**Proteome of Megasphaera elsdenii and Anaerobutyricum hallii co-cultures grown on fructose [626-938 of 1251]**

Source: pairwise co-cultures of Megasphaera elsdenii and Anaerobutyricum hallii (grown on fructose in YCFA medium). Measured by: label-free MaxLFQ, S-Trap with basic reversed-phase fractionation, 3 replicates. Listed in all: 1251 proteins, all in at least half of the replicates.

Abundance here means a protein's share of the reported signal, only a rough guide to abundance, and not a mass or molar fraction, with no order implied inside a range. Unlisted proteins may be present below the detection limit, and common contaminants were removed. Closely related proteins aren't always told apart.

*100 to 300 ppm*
id	protein	matched species
AVO73478.1	DUF362 domain-containing protein	Megasphaera elsdenii
AVO73487.1	metal-dependent hydrolase	Megasphaera elsdenii
AVO73505.1	ferrous iron transport protein B	Megasphaera elsdenii
AVO73568.1	ribosome maturation factor RimP	Megasphaera elsdenii
AVO73578.1	homocysteine S-methyltransferase	Megasphaera elsdenii
AVO73582.1	DNA polymerase I	Megasphaera elsdenii
AVO73588.1	23S rRNA (guanosine(2251)-2'-O)-methyltransferase RlmB	Megasphaera elsdenii
AVO73600.1	type III-A CRISPR-associated RAMP protein Csm5	Megasphaera elsdenii
AVO73639.1	SPFH domain-containing protein	Megasphaera elsdenii
AVO73719.1	50S ribosomal protein L28	Megasphaera elsdenii
AVO73729.1	enoyl-CoA hydratase/isomerase family protein	Megasphaera elsdenii
AVO73763.1	acyl carrier protein	Megasphaera elsdenii
AVO73769.1	hypothetical protein C6362_01725	Megasphaera elsdenii
AVO73773.1	LPS export ABC transporter permease LptG	Megasphaera elsdenii
AVO73793.1	nickel-dependent lactate racemase	Megasphaera elsdenii
AVO73811.1	energy-coupling factor transporter transmembrane protein EcfT	Megasphaera elsdenii
AVO73831.1	FAD-binding oxidoreductase	Megasphaera elsdenii
AVO73875.1	RNA-binding protein	Megasphaera elsdenii
AVO73885.1	amino acid ABC transporter ATP-binding protein	Megasphaera elsdenii
AVO73891.1	hypothetical protein C6362_02405	Megasphaera elsdenii
AVO73892.1	hypothetical protein C6362_02410	Megasphaera elsdenii
AVO73912.1	1-(5-phosphoribosyl)-5-[(5-phosphoribosylamino)methylideneamino]imidazole-4-carboxamide isomerase	Megasphaera elsdenii
AVO73916.1	histidinol dehydrogenase	Megasphaera elsdenii
AVO73967.1	putative selenium-dependent hydroxylase accessory protein YqeC	Megasphaera elsdenii
AVO74025.1	AMP-binding protein	Megasphaera elsdenii
AVO74044.1	hypothetical protein C6362_03265	Megasphaera elsdenii
AVO74118.1	nitrogenase molybdenum-iron protein	Megasphaera elsdenii
AVO74130.1	cobalt chelatase	Megasphaera elsdenii
AVO74149.1	hypothetical protein C6362_03915	Megasphaera elsdenii
AVO74152.1	diaminopimelate epimerase	Megasphaera elsdenii
AVO74175.1	D-alanyl-D-alanine carboxypeptidase	Megasphaera elsdenii
AVO74265.1	putative selenate reductase subunit YgfK	Megasphaera elsdenii
AVO74281.1	hypothetical protein C6362_04630	Megasphaera elsdenii
AVO74307.1	MBL fold metallo-hydrolase	Megasphaera elsdenii
AVO74312.1	radical SAM protein	Megasphaera elsdenii
AVO74340.1	thioredoxin	Megasphaera elsdenii
AVO74366.1	MetQ/NlpA family ABC transporter substrate-binding protein	Megasphaera elsdenii
AVO74440.1	50S ribosomal protein L30	Megasphaera elsdenii
AVO74442.1	preprotein translocase subunit SecY	Megasphaera elsdenii
AVO74456.1	protein tyrosine phosphatase	Megasphaera elsdenii
AVO74460.1	sugar transferase	Megasphaera elsdenii
AVO74499.1	methylenetetrahydrofolate reductase	Megasphaera elsdenii
AVO74510.1	central glycolytic regulator	Megasphaera elsdenii
AVO74523.1	TIGR00159 family protein	Megasphaera elsdenii
AVO74525.1	hypothetical protein C6362_06010	Megasphaera elsdenii
AVO74558.1	DNA-binding protein	Megasphaera elsdenii
AVO74579.1	NAD(P)/FAD-dependent oxidoreductase	Megasphaera elsdenii
AVO74581.1	1-acyl-sn-glycerol-3-phosphate acyltransferase	Megasphaera elsdenii
AVO74634.1	aminopeptidase P family protein	Megasphaera elsdenii
AVO74638.1	transcription antitermination factor NusB	Megasphaera elsdenii
AVO74659.1	DUF1653 domain-containing protein	Megasphaera elsdenii
AVO74690.1	hypothetical protein C6362_06980	Megasphaera elsdenii
AVO74758.1	signal peptidase I	Megasphaera elsdenii
AVO74760.1	NADPH-dependent 7-cyano-7-deazaguanine reductase QueF	Megasphaera elsdenii
AVO74785.1	UDP-N-acetylmuramoyl-tripeptide--D-alanyl-D-alanine ligase	Megasphaera elsdenii
AVO74789.1	UDP-N-acetylmuramate--L-alanine ligase	Megasphaera elsdenii
AVO74798.1	glycosyltransferase family 9 protein	Megasphaera elsdenii
AVO74840.1	UTP--glucose-1-phosphate uridylyltransferase	Megasphaera elsdenii
AVO74867.1	tRNA guanosine(34) transglycosylase Tgt	Megasphaera elsdenii
AVO74899.1	lactoylglutathione lyase	Megasphaera elsdenii
AVO74900.1	tRNA threonylcarbamoyladenosine dehydratase	Megasphaera elsdenii
AVO74901.1	anaerobic ribonucleoside-triphosphate reductase	Megasphaera elsdenii
AVO74902.1	anaerobic ribonucleoside-triphosphate reductase activating protein	Megasphaera elsdenii
AVO74907.1	peptide chain release factor 1	Megasphaera elsdenii
AVO74919.1	U32 family peptidase	Megasphaera elsdenii
AVO74925.1	S-layer homology domain-containing protein	Megasphaera elsdenii
AVO74926.1	NAD-dependent protein deacylase	Megasphaera elsdenii
AVO74934.1	transketolase	Megasphaera elsdenii
AVO74935.1	nicotinate phosphoribosyltransferase	Megasphaera elsdenii
AVO74972.1	ribosome biogenesis GTPase YlqF	Megasphaera elsdenii
AVO74983.1	NAD(+) synthase	Megasphaera elsdenii
AVO74992.1	nitrite/sulfite reductase	Megasphaera elsdenii
AVO75065.1	deoxyuridine 5'-triphosphate nucleotidohydrolase	Megasphaera elsdenii
AVO75067.1	phosphopentomutase	Megasphaera elsdenii
AVO75093.1	S-adenosylmethionine decarboxylase proenzyme	Megasphaera elsdenii
AVO75100.1	PhzF family phenazine biosynthesis protein	Megasphaera elsdenii
AVO75107.1	UDP-galactopyranose mutase	Megasphaera elsdenii
AVO75175.1	elongation factor 4	Megasphaera elsdenii
AVO75203.1	DNA helicase PcrA	Megasphaera elsdenii
AVO75224.1	uroporphyrinogen-III C-methyltransferase	Megasphaera elsdenii
AVO75236.1	aminopeptidase	Megasphaera elsdenii
AVO75307.1	adenosylmethionine decarboxylase	Megasphaera elsdenii
AVO75317.1	YicC family protein	Megasphaera elsdenii
AVO75332.1	bifunctional diaminohydroxyphosphoribosylaminopyrimidine deaminase/5-amino-6-(5-phosphoribosylamino)uracil reductase RibD	Megasphaera elsdenii
AVO75336.1	glycosyltransferase family 1 protein	Megasphaera elsdenii
AVO75342.1	nucleotide sugar dehydrogenase	Megasphaera elsdenii
AVO75346.1	S-methyl-5'-thioadenosine phosphorylase	Megasphaera elsdenii
AVO75351.1	peptidase M48	Megasphaera elsdenii
AVO75385.1	large-conductance mechanosensitive channel protein MscL	Megasphaera elsdenii
AVO75408.1	NAD(P)-dependent oxidoreductase	Megasphaera elsdenii
AVO75438.1	phosphoribosylglycinamide formyltransferase	Megasphaera elsdenii
AVO75473.1	ABC transporter ATP-binding protein	Megasphaera elsdenii
AVO75483.1	septum formation inhibitor Maf	Megasphaera elsdenii
AVO75520.1	penicillin-binding protein 2	Megasphaera elsdenii
AVO75565.1	XRE family transcriptional regulator	Megasphaera elsdenii
AVO75591.1	molybdate ABC transporter substrate-binding protein	Megasphaera elsdenii
AVO75614.1	leucyl aminopeptidase	Megasphaera elsdenii
CCC72374.1	hypothetical protein MELS_0151	Megasphaera elsdenii
CCC72720.1	putative aminotransferase	Megasphaera elsdenii
CCC73735.1	aluminum resistance protein	Megasphaera elsdenii
WP_014015502.1	NADH:flavin oxidoreductase	Megasphaera elsdenii
WP_014015506.1	DUF4446 family protein	Megasphaera elsdenii
WP_014015799.1	NAD-dependent epimerase/dehydratase family protein	Megasphaera elsdenii
WP_014016113.1	HAD family hydrolase	Megasphaera elsdenii
WP_014016182.1	iron-containing alcohol dehydrogenase	Megasphaera elsdenii
WP_014016597.1	NADH:flavin oxidoreductase	Megasphaera elsdenii
WP_014016622.1	carbon-nitrogen hydrolase family protein	Megasphaera elsdenii
WP_021907271.1	basic amino acid ABC transporter substrate-binding protein	Anaerobutyricum hallii
WP_021908331.1	F0F1 ATP synthase subunit beta	Anaerobutyricum hallii
WP_096239070.1	PTS transporter subunit EIIA	Anaerobutyricum hallii
WP_096239108.1	glutamine--fructose-6-phosphate transaminase (isomerizing)	Anaerobutyricum hallii
WP_096239185.1	ABC transporter substrate-binding protein	Anaerobutyricum hallii
WP_096239363.1	ATP-dependent Clp endopeptidase proteolytic subunit ClpP	Anaerobutyricum hallii
WP_096239402.1	acetate kinase	Anaerobutyricum hallii
WP_096239481.1	ABC transporter substrate-binding protein	Anaerobutyricum hallii
WP_096239614.1	translation initiation factor IF-2	Anaerobutyricum hallii
WP_096239677.1	transporter substrate-binding domain-containing protein	Anaerobutyricum hallii
WP_096240381.1	putative manganese-dependent inorganic diphosphatase	Anaerobutyricum hallii
WP_096240718.1	carboxyl transferase	Anaerobutyricum hallii
WP_096240912.1	threonine synthase	Anaerobutyricum hallii
WP_096240949.1	hypothetical protein	Anaerobutyricum hallii
WP_096241298.1	hypothetical protein	Anaerobutyricum hallii
WP_096241300.1	diol dehydratase reactivase subunit alpha	Anaerobutyricum hallii
WP_096241539.1	UDP-N-acetylmuramoyl-L-alanyl-D-glutamate--2,6-diaminopimelate ligase	Anaerobutyricum hallii

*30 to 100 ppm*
gene or accession	name	matched species
AVO73513.1	YraN family protein	Megasphaera elsdenii
AVO73515.1	tRNA (N(6)-L-threonylcarbamoyladenosine(37)-C(2))-methylthiotransferase MtaB	Megasphaera elsdenii
AVO73563.1	30S ribosome-binding factor RbfA	Megasphaera elsdenii
AVO73571.1	dephospho-CoA kinase	Megasphaera elsdenii
AVO73599.1	CRISPR system precrRNA processing endoribonuclease RAMP protein Cas6	Megasphaera elsdenii
AVO73601.1	type III-A CRISPR-associated RAMP protein Csm4	Megasphaera elsdenii
AVO73606.1	CRISPR-associated endonuclease Cas1	Megasphaera elsdenii
AVO73622.1	ferredoxin	Megasphaera elsdenii
AVO73629.1	glycerate kinase	Megasphaera elsdenii
AVO73661.1	flavin reductase family protein	Megasphaera elsdenii
AVO73713.1	5'/3'-nucleotidase SurE	Megasphaera elsdenii
AVO73722.1	phosphohydrolase	Megasphaera elsdenii
AVO73724.1	HTH domain-containing protein	Megasphaera elsdenii
AVO73732.1	efflux RND transporter periplasmic adaptor subunit	Megasphaera elsdenii
AVO73740.1	ABC transporter ATP-binding protein	Megasphaera elsdenii
AVO73767.1	phosphate acyltransferase PlsX	Megasphaera elsdenii
AVO73792.1	FAD-binding oxidoreductase	Megasphaera elsdenii
AVO73813.1	energy-coupling factor transporter ATPase	Megasphaera elsdenii
AVO73814.1	ferrous iron transport protein B	Megasphaera elsdenii
AVO73816.1	DUF805 domain-containing protein	Megasphaera elsdenii
AVO73828.1	phosphatase	Megasphaera elsdenii
AVO73829.1	RNA-binding protein S1	Megasphaera elsdenii
AVO73853.1	2-hydroxyglutaryl-CoA dehydratase	Megasphaera elsdenii
AVO73856.1	(2Fe-2S)-binding protein	Megasphaera elsdenii
AVO73864.1	hydroxyethylthiazole kinase	Megasphaera elsdenii
AVO73888.1	amino acid ABC transporter substrate-binding protein	Megasphaera elsdenii
AVO73893.1	polysaccharide deacetylase family protein	Megasphaera elsdenii
AVO73894.1	C-terminal binding protein	Megasphaera elsdenii
AVO73905.1	[FeFe] hydrogenase H-cluster radical SAM maturase HydE	Megasphaera elsdenii
AVO73910.1	bifunctional phosphoribosyl-AMP cyclohydrolase/phosphoribosyl-ATP diphosphatase HisIE	Megasphaera elsdenii
AVO73911.1	imidazole glycerol phosphate synthase subunit HisF	Megasphaera elsdenii
AVO73925.1	D-alanyl-D-alanine carboxypeptidase	Megasphaera elsdenii
AVO73930.1	TIGR00296 family protein	Megasphaera elsdenii
AVO73933.1	cupin domain-containing protein	Megasphaera elsdenii
AVO73942.1	LysR family transcriptional regulator	Megasphaera elsdenii
AVO73970.1	L-serine ammonia-lyase, iron-sulfur-dependent, subunit alpha	Megasphaera elsdenii
AVO73972.1	helicase-exonuclease AddAB subunit AddA	Megasphaera elsdenii
AVO73982.1	glutamate synthase large subunit	Megasphaera elsdenii
AVO73986.1	hypothetical protein C6362_02950	Megasphaera elsdenii
AVO73995.1	dihydropteroate synthase	Megasphaera elsdenii
AVO74002.1	thiazole synthase	Megasphaera elsdenii
AVO74043.1	LysR family transcriptional regulator	Megasphaera elsdenii
AVO74062.1	16S rRNA (cytidine(1402)-2'-O)-methyltransferase	Megasphaera elsdenii
AVO74113.1	hypothetical protein C6362_03710	Megasphaera elsdenii
AVO74132.1	polyphosphate kinase 2 family protein	Megasphaera elsdenii
AVO74136.1	GNAT family N-acetyltransferase	Megasphaera elsdenii
AVO74158.1	acetolactate decarboxylase	Megasphaera elsdenii
AVO74160.1	hypothetical protein C6362_03970	Megasphaera elsdenii
AVO74166.1	chromosomal replication initiator protein DnaA	Megasphaera elsdenii
AVO74183.1	sodium:solute symporter family protein	Megasphaera elsdenii
AVO74187.1	pantoate--beta-alanine ligase	Megasphaera elsdenii
AVO74242.1	hypothetical protein C6362_04400	Megasphaera elsdenii
AVO74250.1	serine/threonine protein phosphatase	Megasphaera elsdenii
AVO74264.1	putative aminohydrolase SsnA	Megasphaera elsdenii
AVO74267.1	selenium-dependent xanthine dehydrogenase	Megasphaera elsdenii
AVO74276.1	cyclic pyranopterin monophosphate synthase MoaC	Megasphaera elsdenii
AVO74286.1	M13 family peptidase	Megasphaera elsdenii
AVO74294.1	sugar-binding transcriptional regulator	Megasphaera elsdenii
AVO74320.1	nicotinate-nucleotide--dimethylbenzimidazole phosphoribosyltransferase	Megasphaera elsdenii
AVO74332.1	hydroxyacid dehydrogenase	Megasphaera elsdenii
AVO74354.1	DUF871 domain-containing protein	Megasphaera elsdenii
AVO74363.1	hypothetical protein C6362_05105	Megasphaera elsdenii
AVO74377.1	diguanylate cyclase	Megasphaera elsdenii
AVO74383.1	RNA-binding protein	Megasphaera elsdenii
AVO74386.1	replicative DNA helicase	Megasphaera elsdenii
AVO74402.1	MBL fold hydrolase	Megasphaera elsdenii
AVO74426.1	30S ribosomal protein S19	Megasphaera elsdenii
AVO74430.1	50S ribosomal protein L29	Megasphaera elsdenii
AVO74433.1	50S ribosomal protein L24	Megasphaera elsdenii
AVO74454.1	DUF3783 domain-containing protein	Megasphaera elsdenii
AVO74474.1	ATP-binding protein	Megasphaera elsdenii
AVO74502.1	ABC transporter ATP-binding protein	Megasphaera elsdenii
AVO74516.1	PTS sugar transporter subunit IIA	Megasphaera elsdenii
AVO74524.1	hypothetical protein C6362_06005	Megasphaera elsdenii
AVO74535.1	RluA family pseudouridine synthase	Megasphaera elsdenii
AVO74542.1	3-phosphoserine/phosphohydroxythreonine transaminase	Megasphaera elsdenii
AVO74544.1	histidine phosphatase family protein	Megasphaera elsdenii
AVO74550.1	SpoIVB peptidase S55	Megasphaera elsdenii
AVO74562.1	phosphatase	Megasphaera elsdenii
AVO74606.1	hypothetical protein C6362_06515	Megasphaera elsdenii
AVO74610.1	restriction endonuclease	Megasphaera elsdenii
AVO74615.1	amidohydrolase	Megasphaera elsdenii
AVO74626.1	hypothetical protein C6362_06630	Megasphaera elsdenii
AVO74673.1	KH domain-containing protein	Megasphaera elsdenii
AVO74761.1	hypothetical protein C6362_07375	Megasphaera elsdenii
AVO74771.1	serine/threonine protein phosphatase	Megasphaera elsdenii
AVO74774.1	amidohydrolase	Megasphaera elsdenii
AVO74794.1	D-glycero-beta-D-manno-heptose-7-phosphate kinase	Megasphaera elsdenii
AVO74809.1	YihA family ribosome biogenesis GTP-binding protein	Megasphaera elsdenii
AVO74815.1	Holliday junction resolvase RuvX	Megasphaera elsdenii
AVO74822.1	serine/threonine transporter SstT	Megasphaera elsdenii
AVO74841.1	polyunsaturated fatty acid synthase PfaA	Megasphaera elsdenii
AVO74863.1	Holliday junction branch migration DNA helicase RuvB	Megasphaera elsdenii
AVO74866.1	tRNA preQ1(34) S-adenosylmethionine ribosyltransferase-isomerase QueA	Megasphaera elsdenii
AVO74893.1	RNA-binding transcriptional accessory protein	Megasphaera elsdenii
AVO74897.1	SMC family ATPase	Megasphaera elsdenii
AVO74915.1	low specificity L-threonine aldolase	Megasphaera elsdenii
AVO74928.1	alanine:cation symporter family protein	Megasphaera elsdenii
AVO74942.1	sodium:alanine symporter family protein	Megasphaera elsdenii
AVO74951.1	excinuclease ABC subunit UvrA	Megasphaera elsdenii
AVO74953.1	DUF3298 domain-containing protein	Megasphaera elsdenii
AVO74963.1	SUF system NifU family Fe-S cluster assembly protein	Megasphaera elsdenii
AVO74965.1	hypothetical protein C6362_08510	Megasphaera elsdenii
AVO74978.1	hydroxyethylthiazole kinase	Megasphaera elsdenii
AVO74999.1	thiamine phosphate synthase	Megasphaera elsdenii
AVO75010.1	protein tyrosine phosphatase	Megasphaera elsdenii
AVO75024.1	ribosome assembly RNA-binding protein YhbY	Megasphaera elsdenii
AVO75029.1	LytR family transcriptional regulator	Megasphaera elsdenii
AVO75041.1	sodium/glutamate symporter	Megasphaera elsdenii
AVO75043.1	hypothetical protein C6362_08930	Megasphaera elsdenii
AVO75066.1	NUDIX hydrolase	Megasphaera elsdenii
AVO75069.1	23S rRNA (uracil(1939)-C(5))-methyltransferase RlmD	Megasphaera elsdenii
AVO75123.1	cysteine desulfurase	Megasphaera elsdenii
AVO75124.1	tRNA 2-thiouridine(34) synthase MnmA	Megasphaera elsdenii
AVO75181.1	exodeoxyribonuclease III	Megasphaera elsdenii
AVO75204.1	NAD-dependent DNA ligase LigA	Megasphaera elsdenii
AVO75205.1	glucose-1-phosphate thymidylyltransferase	Megasphaera elsdenii
AVO75211.1	dTDP-4-dehydrorhamnose 3,5-epimerase	Megasphaera elsdenii
AVO75228.1	gluconate kinase	Megasphaera elsdenii
AVO75246.1	peptide chain release factor 3	Megasphaera elsdenii
AVO75257.1	hypothetical protein C6362_10060	Megasphaera elsdenii
AVO75268.1	N-acetylmuramoyl-L-alanine amidase	Megasphaera elsdenii
AVO75269.1	transcription-repair coupling factor	Megasphaera elsdenii
AVO75273.1	efflux RND transporter periplasmic adaptor subunit	Megasphaera elsdenii
AVO75281.1	polyphosphate kinase 1	Megasphaera elsdenii
AVO75287.1	isoprenyl transferase	Megasphaera elsdenii
AVO75305.1	XTP/dITP diphosphatase	Megasphaera elsdenii
AVO75309.1	DUF814 domain-containing protein	Megasphaera elsdenii
AVO75318.1	guanylate kinase	Megasphaera elsdenii
AVO75335.1	glycosyltransferase family 2 protein	Megasphaera elsdenii
AVO75386.1	pyridoxamine 5-phosphate oxidase	Megasphaera elsdenii
AVO75474.1	adenine deaminase	Megasphaera elsdenii
AVO75481.1	4Fe-4S ferredoxin	Megasphaera elsdenii
AVO75486.1	type I 3-dehydroquinate dehydratase	Megasphaera elsdenii
AVO75513.1	Trk system potassium transporter TrkA	Megasphaera elsdenii
AVO75522.1	rod shape-determining protein MreC	Megasphaera elsdenii
AVO75533.1	type I DNA topoisomerase	Megasphaera elsdenii
AVO75540.1	ribonuclease M5	Megasphaera elsdenii
AVO75544.1	DNA mismatch repair protein MutS	Megasphaera elsdenii
AVO75564.1	glycosyltransferase	Megasphaera elsdenii
AVO75570.1	anthranilate phosphoribosyltransferase	Megasphaera elsdenii
AVO75586.1	DUF2156 domain-containing protein	Megasphaera elsdenii
CCC72413.1	putative septum site-determining protein divIVA	Megasphaera elsdenii
CCC73083.1	D-methionine-binding lipoprotein metQ	Megasphaera elsdenii
CCC73154.1	conserved domain protein	Megasphaera elsdenii
CCC73585.1	CRISPR-associated protein	Megasphaera elsdenii
CCC73759.1	radical SAM domain protein	Megasphaera elsdenii
CCC74327.1	phoH family protein	Megasphaera elsdenii
WP_014014991.1	phosphatidylserine decarboxylase	Megasphaera elsdenii
WP_014015054.1	HAD family hydrolase	Megasphaera elsdenii
WP_014015365.1	EAL domain-containing protein	Megasphaera elsdenii
WP_014015448.1	M20/M25/M40 family metallo-hydrolase	Megasphaera elsdenii
WP_014015912.1	NAD-dependent epimerase/dehydratase family protein	Megasphaera elsdenii
WP_014015969.1	NAD(+)/NADH kinase	Megasphaera elsdenii
WP_014016112.1	aldehyde dehydrogenase family protein	Megasphaera elsdenii
WP_014016309.1	aminotransferase class I/II-fold pyridoxal phosphate-dependent enzyme	Megasphaera elsdenii
WP_014016462.1	DNA mismatch repair endonuclease MutL	Megasphaera elsdenii
WP_014016489.1	DUF2344 domain-containing protein	Megasphaera elsdenii
WP_021906144.1	protein jag	Anaerobutyricum hallii
WP_021906775.1	citrate/2-methylcitrate synthase	Anaerobutyricum hallii
WP_021907914.1	adenylosuccinate lyase	Anaerobutyricum hallii
WP_096239005.1	Asp-tRNA(Asn)/Glu-tRNA(Gln) amidotransferase subunit GatA	Anaerobutyricum hallii
WP_096239006.1	Asp-tRNA(Asn)/Glu-tRNA(Gln) amidotransferase subunit GatB	Anaerobutyricum hallii
WP_096239010.1	threonine--tRNA ligase	Anaerobutyricum hallii
WP_096239098.1	peptide chain release factor 1	Anaerobutyricum hallii
WP_096239187.1	cobalamin biosynthesis protein CobW	Anaerobutyricum hallii
WP_096239214.1	shikimate dehydrogenase	Anaerobutyricum hallii
WP_096239237.1	ATP-binding cassette domain-containing protein	Anaerobutyricum hallii
WP_096239349.1	L,D-transpeptidase family protein	Anaerobutyricum hallii
WP_096239388.1	carbamoyl-phosphate synthase large subunit	Anaerobutyricum hallii
WP_096239391.1	LL-diaminopimelate aminotransferase	Anaerobutyricum hallii
WP_096239437.1	redox-sensing transcriptional repressor Rex	Anaerobutyricum hallii
WP_096239503.1	molybdopterin-dependent oxidoreductase	Anaerobutyricum hallii
WP_096239570.1	thioether cross-link-forming SCIFF peptide maturase	Anaerobutyricum hallii
WP_096239610.1	transcription termination/antitermination protein NusA	Anaerobutyricum hallii
WP_096239729.1	2-hydroxyacyl-CoA dehydratase	Anaerobutyricum hallii
WP_096239812.1	FprA family A-type flavoprotein	Anaerobutyricum hallii
WP_096239873.1	glutamine synthetase type III	Anaerobutyricum hallii
WP_096240271.1	phosphoribosylformylglycinamidine synthase	Anaerobutyricum hallii
WP_096240386.1	hypothetical protein	Anaerobutyricum hallii
WP_096240845.1	4-hydroxy-tetrahydrodipicolinate synthase	Anaerobutyricum hallii
WP_096240846.1	histidine--tRNA ligase	Anaerobutyricum hallii
WP_096240966.1	phosphoribosylaminoimidazolesuccinocarboxamide synthase	Anaerobutyricum hallii
WP_096240996.1	glutamine-hydrolyzing GMP synthase	Anaerobutyricum hallii
WP_096241365.1	leucyl aminopeptidase	Anaerobutyricum hallii
WP_096241400.1	GTP cyclohydrolase II	Anaerobutyricum hallii
WP_096241507.1	YidC/Oxa1 family membrane protein insertase	Anaerobutyricum hallii
WP_096241569.1	threonine ammonia-lyase	Anaerobutyricum hallii
WP_106699285.1	RraA family protein	Megasphaera elsdenii